Title: Schizosaccharomyces pombe dus3 (tRNA-dihydrouridine(47) synthase [NAD(P)(+)]) [Q9UTH9]

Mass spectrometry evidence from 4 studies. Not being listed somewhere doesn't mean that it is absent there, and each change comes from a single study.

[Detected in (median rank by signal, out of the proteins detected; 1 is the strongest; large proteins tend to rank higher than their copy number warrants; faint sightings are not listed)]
- cultured cells | rank 1000 of 2400 (3 studies, 910 to 1100)

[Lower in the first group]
- Schizosaccharomyces pombe whole-cell lysates; phosphate-free medium for 8 h vs before starvation: 1.7-fold
- Schizosaccharomyces pombe whole-cell lysates; phosphate-free medium for 12 h vs before starvation: 2.1-fold
- Schizosaccharomyces pombe whole-cell lysates; phosphate-free medium for 24 h vs before starvation: 2.6-fold